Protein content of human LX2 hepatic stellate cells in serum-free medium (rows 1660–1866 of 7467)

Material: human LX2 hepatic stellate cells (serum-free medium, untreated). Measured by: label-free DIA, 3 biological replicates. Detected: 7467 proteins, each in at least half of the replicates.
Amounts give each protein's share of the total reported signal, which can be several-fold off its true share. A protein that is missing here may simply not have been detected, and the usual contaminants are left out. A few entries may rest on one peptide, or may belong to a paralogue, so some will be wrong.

1660. ARHGEF18, Rho guanine nucleotide exchange factor 18 [Q6ZSZ5]  95 ppm
1661. COASY, Bifunctional coenzyme A synthase [Q13057]  95 ppm
1662. SEPTIN8, Septin-8 [Q92599]  95 ppm
1663. RRM1, Ribonucleoside-diphosphate reductase large subunit [P23921]  95 ppm
1664. EIF2B4, Translation initiation factor eIF2B subunit delta [Q9UI10]  95 ppm
1665. FLYWCH2, FLYWCH family member 2 [Q96CP2]  95 ppm
1666. PLPBP, Pyridoxal phosphate homeostasis protein [O94903]  95 ppm
1667. CIT, Citron Rho-interacting kinase [O14578]  95 ppm
1668. NCBP2, Nuclear cap-binding protein subunit 2 [P52298]  95 ppm
1669. LRRC40, Leucine-rich repeat-containing protein 40 [Q9H9A6]  95 ppm
1670. ECH1, Delta(3,5)-Delta(2,4)-dienoyl-CoA isomerase, mitochondrial [Q13011]  95 ppm
1671. FKBP15, FK506-binding protein 15 [Q5T1M5]  95 ppm
1672. PUF60, Poly(U)-binding-splicing factor PUF60 [Q9UHX1]  95 ppm
1673. SHANK2, SH3 and multiple ankyrin repeat domains protein 2 [Q9UPX8]  95 ppm
1674. POLDIP3, Polymerase delta-interacting protein 3 [Q9BY77]  95 ppm
1675. PALLD, Palladin [Q8WX93]  95 ppm
1676. IKBIP, Inhibitor of nuclear factor kappa-B kinase-interacting protein [Q70UQ0]  94 ppm
1677. ABCF2, ATP-binding cassette sub-family F member 2 [Q9UG63]  94 ppm
1678. GGH, Gamma-glutamyl hydrolase [Q92820]  94 ppm
1679. SMTN, Smoothelin [P53814]  94 ppm
1680. NDE1, Nuclear distribution protein nudE homolog 1 [Q9NXR1]  94 ppm
1681. NCSTN, Nicastrin [Q92542]  94 ppm
1682. NMT1, Glycylpeptide N-tetradecanoyltransferase 1 [P30419]  94 ppm
1683. EVI5L, EVI5-like protein [Q96CN4]  94 ppm
1684. HLX, H2.0-like homeobox protein [Q14774]  94 ppm
1685. TMEM160, Transmembrane protein 160 [Q9NX00]  94 ppm
1686. DNAJA1, DnaJ homolog subfamily A member 1 [P31689]  94 ppm
1687. COX5B, Cytochrome c oxidase subunit 5B, mitochondrial [P10606]  94 ppm
1688. GAK, Cyclin-G-associated kinase [O14976]  94 ppm
1689. GRPEL1, GrpE protein homolog 1, mitochondrial [Q9HAV7]  94 ppm
1690. RABL6, Rab-like protein 6 [Q3YEC7]  93 ppm
1691. GNL1, Guanine nucleotide-binding protein-like 1 [P36915]  93 ppm
1692. ACADS, Short-chain specific acyl-CoA dehydrogenase, mitochondrial [P16219]  93 ppm
1693. PDPR, Pyruvate dehydrogenase phosphatase regulatory subunit, mitochondrial [Q8NCN5]  93 ppm
1694. EHBP1L1, EH domain-binding protein 1-like protein 1 [Q8N3D4]  93 ppm
1695. SEPHS1, Selenide, water dikinase 1 [P49903]  93 ppm
1696. PEF1, Peflin [Q9UBV8]  93 ppm
1697. PBK, Lymphokine-activated killer T-cell-originated protein kinase [Q96KB5]  93 ppm
1698. OCC1, Overexpressed in colon carcinoma 1 protein [Q8TAD7]  93 ppm
1699. DNM1L, Dynamin-1-like protein [O00429]  93 ppm
1700. GGCT, Gamma-glutamylcyclotransferase [O75223]  93 ppm
1701. PIP4K2B, Phosphatidylinositol 5-phosphate 4-kinase type-2 beta [P78356]  93 ppm
1702. CLTB, Clathrin light chain B [P09497]  93 ppm
1703. APOOL, MICOS complex subunit MIC27 [Q6UXV4]  93 ppm
1704. DOCK5, Dedicator of cytokinesis protein 5 [Q9H7D0]  93 ppm
1705. NDRG1, Protein NDRG1 [Q92597]  93 ppm
1706. MTX2, Metaxin-2 [O75431]  93 ppm
1707. PDLIM2, PDZ and LIM domain protein 2 [Q96JY6]  93 ppm
1708. NUP155, Nuclear pore complex protein Nup155 [O75694]  93 ppm
1709. ATP6V0D1, V-type proton ATPase subunit d 1 [P61421]  92 ppm
1710. COTL1, Coactosin-like protein [Q14019]  92 ppm
1711. CYBC1, Cytochrome b-245 chaperone 1 [Q9BQA9]  92 ppm
1712. MICAL2, [F-actin]-monooxygenase MICAL2 [O94851]  92 ppm
1713. CNN1, Calponin-1 [P51911]  92 ppm
1714. MAP1A, Microtubule-associated protein 1A [P78559]  92 ppm
1715. RAB10, Ras-related protein Rab-10 [P61026]  92 ppm
1716. HAT1, Histone acetyltransferase type B catalytic subunit [O14929]  92 ppm
1717. WDR70, WD repeat-containing protein 70 [Q9NW82]  92 ppm
1718. GNAO1, Guanine nucleotide-binding protein G(o) subunit alpha [P09471]  92 ppm
1719. SNX12, Sorting nexin-12 [Q9UMY4]  92 ppm
1720. ERG28, Ergosterol biosynthetic protein 28 homolog [Q9UKR5]  92 ppm
1721. COL6A1, Collagen alpha-1(VI) chain [P12109]  92 ppm
1722. ZDHHC20, Palmitoyltransferase ZDHHC20 [Q5W0Z9]  92 ppm
1723. TMEM9, Proton-transporting V-type ATPase complex assembly regulator TMEM9 [Q9P0T7]  92 ppm
1724. MRPL9, Large ribosomal subunit protein bL9m [Q9BYD2]  92 ppm
1725. CMTR1, Cap-specific mRNA (nucleoside-2'-O-)-methyltransferase 1 [Q8N1G2]  91 ppm
1726. ABCD3, ATP-binding cassette sub-family D member 3 [P28288]  91 ppm
1727. NRBP1, Nuclear receptor-binding protein [Q9UHY1]  91 ppm
1728. LNPEP, Leucyl-cystinyl aminopeptidase [Q9UIQ6]  91 ppm
1729. ROCK2, Rho-associated protein kinase 2 [O75116]  91 ppm
1730. MRPS23, Small ribosomal subunit protein mS23 [Q9Y3D9]  91 ppm
1731. NELFA, Negative elongation factor A [Q9H3P2]  91 ppm
1732. SLC12A2, Solute carrier family 12 member 2 [P55011]  91 ppm
1733. PRRC1, Protein PRRC1 [Q96M27]  91 ppm
1734. FHL3, Four and a half LIM domains protein 3 [Q13643]  91 ppm
1735. USP11, Ubiquitin carboxyl-terminal hydrolase 11 [P51784]  91 ppm
1736. CLPX, ATP-dependent clpX-like chaperone, mitochondrial [O76031]  91 ppm
1737. RAB3GAP2, Rab3 GTPase-activating protein non-catalytic subunit [Q9H2M9]  90 ppm
1738. KPNA4, Importin subunit alpha-3 [O00629]  90 ppm
1739. NDUFAF2, NADH dehydrogenase [ubiquinone] 1 alpha subcomplex assembly factor 2 [Q8N183]  90 ppm
1740. RPRD1B, Regulation of nuclear pre-mRNA domain-containing protein 1B [Q9NQG5]  90 ppm
1741. TOMM40, Mitochondrial import receptor subunit TOM40 homolog [O96008]  90 ppm
1742. ALDH16A1, Aldehyde dehydrogenase family 16 member A1 [Q8IZ83]  90 ppm
1743. IPO9, Importin-9 [Q96P70]  90 ppm
1744. GMPR2, GMP reductase 2 [Q9P2T1]  90 ppm
1745. LIG1, DNA ligase 1 [P18858]  90 ppm
1746. NADK2, NAD kinase 2, mitochondrial [Q4G0N4]  90 ppm
1747. LUC7L2, Putative RNA-binding protein Luc7-like 2 [Q9Y383]  90 ppm
1748. SMNDC1, Survival of motor neuron-related-splicing factor 30 [O75940]  89 ppm
1749. JAK1, Tyrosine-protein kinase JAK1 [P23458]  89 ppm
1750. PSIP1, PC4 and SFRS1-interacting protein [O75475]  89 ppm
1751. FN3KRP, Ketosamine-3-kinase [Q9HA64]  89 ppm
1752. CNRIP1, CB1 cannabinoid receptor-interacting protein 1 [Q96F85]  89 ppm
1753. MRPL46, Large ribosomal subunit protein mL46 [Q9H2W6]  89 ppm
1754. EIF2B2, Translation initiation factor eIF2B subunit beta [P49770]  89 ppm
1755. PITPNA, Phosphatidylinositol transfer protein alpha isoform [Q00169]  89 ppm
1756. PRAF2, PRA1 family protein 2 [O60831]  89 ppm
1757. PDGFRB, Platelet-derived growth factor receptor beta [P09619]  89 ppm
1758. CCDC6, Coiled-coil domain-containing protein 6 [Q16204]  89 ppm
1759. DDX23, Probable ATP-dependent RNA helicase DDX23 [Q9BUQ8]  89 ppm
1760. RPS29, Small ribosomal subunit protein uS14 [P62273]  89 ppm
1761. PYCR2, Pyrroline-5-carboxylate reductase 2 [Q96C36]  89 ppm
1762. FKBP8, Peptidyl-prolyl cis-trans isomerase FKBP8 [Q14318]  89 ppm
1763. SMARCA4, SWI/SNF-related matrix-associated actin-dependent regulator of chromatin subfamily A member 4 [P51532]  89 ppm
1764. ADD3, Gamma-adducin [Q9UEY8]  89 ppm
1765. ITCH, E3 ubiquitin-protein ligase Itchy homolog [Q96J02]  89 ppm
1766. AP2S1, AP-2 complex subunit sigma [P53680]  89 ppm
1767. TOP1, DNA topoisomerase 1 [P11387]  89 ppm
1768. WARS1, Tryptophan--tRNA ligase, cytoplasmic [P23381]  89 ppm
1769. OPTN, Optineurin [Q96CV9]  89 ppm
1770. KIFBP, KIF-binding protein [Q96EK5]  89 ppm
1771. VPS45, Vacuolar protein sorting-associated protein 45 [Q9NRW7]  88 ppm
1772. WFS1, Wolframin [O76024]  88 ppm
1773. GET3, ATPase GET3 [O43681]  88 ppm
1774. DNASE2, Deoxyribonuclease-2-alpha [O00115]  88 ppm
1775. LGALS3BP, Galectin-3-binding protein [Q08380]  88 ppm
1776. CHLSN, Protein cholesin [Q9BRJ6]  88 ppm
1777. RPL32, Large ribosomal subunit protein eL32 [P62910]  88 ppm
1778. SWAP70, Switch-associated protein 70 [Q9UH65]  88 ppm
1779. SH3BP4, SH3 domain-binding protein 4 [Q9P0V3]  88 ppm
1780. RAB2A, Ras-related protein Rab-2A [P61019]  88 ppm
1781. EFTUD2, 116 kDa U5 small nuclear ribonucleoprotein component [Q15029]  88 ppm
1782. SYNE2, Nesprin-2 [Q8WXH0]  88 ppm
1783. ARHGEF7, Rho guanine nucleotide exchange factor 7 [Q14155]  87 ppm
1784. SLC25A13, Electrogenic aspartate/glutamate antiporter SLC25A13, mitochondrial [Q9UJS0]  87 ppm
1785. NUP153, Nuclear pore complex protein Nup153 [P49790]  87 ppm
1786. METAP2, Methionine aminopeptidase 2 [P50579]  87 ppm
1787. DCAF11, DDB1- and CUL4-associated factor 11 [Q8TEB1]  87 ppm
1788. CLCN7, H(+)/Cl(-) exchange transporter 7 [P51798]  87 ppm
1789. CEP170, Centrosomal protein of 170 kDa [Q5SW79]  87 ppm
1790. PURB, Transcriptional regulator protein Pur-beta [Q96QR8]  87 ppm
1791. ORMDL2, ORM1-like protein 2 [Q53FV1]  87 ppm
1792. BCKDHB, 2-oxoisovalerate dehydrogenase subunit beta, mitochondrial [P21953]  87 ppm
1793. PPIL1, Peptidyl-prolyl cis-trans isomerase-like 1 [Q9Y3C6]  87 ppm
1794. MRPL43, Large ribosomal subunit protein mL43 [Q8N983]  87 ppm
1795. ATP5MC1, ATP synthase F(0) complex subunit C1, mitochondrial [P05496]  87 ppm
1796. RPUSD2, Pseudouridylate synthase RPUSD2 [Q8IZ73]  86 ppm
1797. OCRL, Inositol polyphosphate 5-phosphatase OCRL [Q01968]  86 ppm
1798. COPS5, COP9 signalosome complex subunit 5 [Q92905]  86 ppm
1799. PTCD3, Small ribosomal subunit protein mS39 [Q96EY7]  86 ppm
1800. MIX23, Protein MIX23 [Q4VC31]  86 ppm
1801. S100A11, Protein S100-A11 [P31949]  86 ppm
1802. VPS29, Vacuolar protein sorting-associated protein 29 [Q9UBQ0]  86 ppm
1803. SLFN11, Schlafen family member 11 [Q7Z7L1]  86 ppm
1804. RAB12, Ras-related protein Rab-12 [Q6IQ22]  86 ppm
1805. UBXN7, UBX domain-containing protein 7 [O94888]  86 ppm
1806. SAMD9, Sterile alpha motif domain-containing protein 9 [Q5K651]  86 ppm
1807. PPP1R2, Protein phosphatase inhibitor 2 [P41236]  86 ppm
1808. PPIE, Peptidyl-prolyl cis-trans isomerase E [Q9UNP9]  86 ppm
1809. ELOVL1, Very long chain fatty acid elongase 1 [Q9BW60]  86 ppm
1810. H1-0, Histone H1.0 [P07305]  86 ppm
1811. RCC1, Regulator of chromosome condensation [P18754]  85 ppm
1812. DDX19A, ATP-dependent RNA helicase DDX19A [Q9NUU7]  85 ppm
1813. PIK3C2A, Phosphatidylinositol 4-phosphate 3-kinase C2 domain-containing subunit alpha [O00443]  85 ppm
1814. MRPL22, Large ribosomal subunit protein uL22m [Q9NWU5]  85 ppm
1815. APOO, MICOS complex subunit MIC26 [Q9BUR5]  85 ppm
1816. USP39, Ubiquitin carboxyl-terminal hydrolase 39 [Q53GS9]  85 ppm
1817. MCCC1, Methylcrotonoyl-CoA carboxylase subunit alpha, mitochondrial [Q96RQ3]  85 ppm
1818. PUS7, Pseudouridylate synthase 7 homolog [Q96PZ0]  85 ppm
1819. TOR1A, Torsin-1A [O14656]  85 ppm
1820. CERS2, Ceramide synthase 2 [Q96G23]  85 ppm
1821. UBE2T, Ubiquitin-conjugating enzyme E2 T [Q9NPD8]  85 ppm
1822. GOLGA2, Golgin subfamily A member 2 [Q08379]  85 ppm
1823. LEMD2, LEM domain-containing protein 2 [Q8NC56]  85 ppm
1824. MRI1, Methylthioribose-1-phosphate isomerase [Q9BV20]  85 ppm
1825. AHCYL1, S-adenosylhomocysteine hydrolase-like protein 1 [O43865]  85 ppm
1826. ATRN, Attractin [O75882]  85 ppm
1827. CHCHD6, MICOS complex subunit MIC25 [Q9BRQ6]  85 ppm
1828. HBS1L, HBS1-like protein [Q9Y450]  85 ppm
1829. TRMT10C, tRNA methyltransferase 10 homolog C [Q7L0Y3]  85 ppm
1830. STX8, Syntaxin-8 [Q9UNK0]  85 ppm
1831. ZFYVE19, Abscission/NoCut checkpoint regulator [Q96K21]  85 ppm
1832. SNX4, Sorting nexin-4 [O95219]  85 ppm
1833. SEC23IP, SEC23-interacting protein [Q9Y6Y8]  85 ppm
1834. BPNT1, 3'(2'),5'-bisphosphate nucleotidase 1 [O95861]  84 ppm
1835. SLC39A7, Zinc transporter SLC39A7 [Q92504]  84 ppm
1836. PDXDC1, Pyridoxal-dependent decarboxylase domain-containing protein 1 [Q6P996]  84 ppm
1837. DYNC1LI1, Cytoplasmic dynein 1 light intermediate chain 1 [Q9Y6G9]  84 ppm
1838. ARL6IP6, ADP-ribosylation factor-like protein 6-interacting protein 6 [Q8N6S5]  84 ppm
1839. TBCD, Tubulin-specific chaperone D [Q9BTW9]  84 ppm
1840. NAT9, Alpha/beta-tubulin-N-acetyltransferase 9 [Q9BTE0]  84 ppm
1841. UACA, Uveal autoantigen with coiled-coil domains and ankyrin repeats [Q9BZF9]  84 ppm
1842. AAK1, AP2-associated protein kinase 1 [Q2M2I8]  84 ppm
1843. NBN, Nibrin [O60934]  84 ppm
1844. SKP2, S-phase kinase-associated protein 2 [Q13309]  84 ppm
1845. APPL2, DCC-interacting protein 13-beta [Q8NEU8]  84 ppm
1846. F11R, Junctional adhesion molecule A [Q9Y624]  84 ppm
1847. SKIC3, Superkiller complex protein 3 [Q6PGP7]  84 ppm
1848. S100A16, Protein S100-A16 [Q96FQ6]  84 ppm
1849. NR2F2, COUP transcription factor 2 [P24468]  84 ppm
1850. EDC4, Enhancer of mRNA-decapping protein 4 [Q6P2E9]  84 ppm
1851. KIT, Mast/stem cell growth factor receptor Kit [P10721]  84 ppm
1852. PARVA, Alpha-parvin [Q9NVD7]  84 ppm
1853. POLR1E, DNA-directed RNA polymerase I subunit RPA49 [Q9GZS1]  84 ppm
1854. ANKFY1, Rabankyrin-5 [Q9P2R3]  84 ppm
1855. RIC8A, Chaperone Ric-8A [Q9NPQ8]  84 ppm
1856. DAG1, Dystroglycan 1 [Q14118]  84 ppm
1857. ACSF2, Medium-chain acyl-CoA ligase ACSF2, mitochondrial [Q96CM8]  84 ppm
1858. AGPAT2, 1-acyl-sn-glycerol-3-phosphate acyltransferase beta [O15120]  84 ppm
1859. ADPRS, ADP-ribosylhydrolase ARH3 [Q9NX46]  83 ppm
1860. ACSS2, Acetyl-coenzyme A synthetase, cytoplasmic [Q9NR19]  83 ppm
1861. HLA-E, HLA class I histocompatibility antigen, alpha chain E [P13747]  83 ppm
1862. PRPF3, U4/U6 small nuclear ribonucleoprotein Prp3 [O43395]  83 ppm
1863. NDUFA4, Cytochrome c oxidase subunit NDUFA4 [O00483]  83 ppm
1864. PHC3, Polyhomeotic-like protein 3 [Q8NDX5]  83 ppm
1865. TSFM, Elongation factor Ts, mitochondrial [P43897]  83 ppm
1866. UBE2G2, Ubiquitin-conjugating enzyme E2 G2 [P60604]  83 ppm